PPIA (Peptidyl-prolyl cis-trans isomerase A) in Felis catus

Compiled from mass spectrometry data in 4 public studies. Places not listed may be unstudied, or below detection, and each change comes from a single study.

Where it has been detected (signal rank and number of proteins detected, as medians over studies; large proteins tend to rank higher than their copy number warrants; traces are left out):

• oocytes; rank 57 of 3200 (1 study)
• blood serum; rank 300 of 1600 (1 study)
• heart; rank 180 of 530 (1 study)
• adipose tissue; rank 240 of 350 (1 study)
• connective tissue; rank 980 of 1800 (1 study)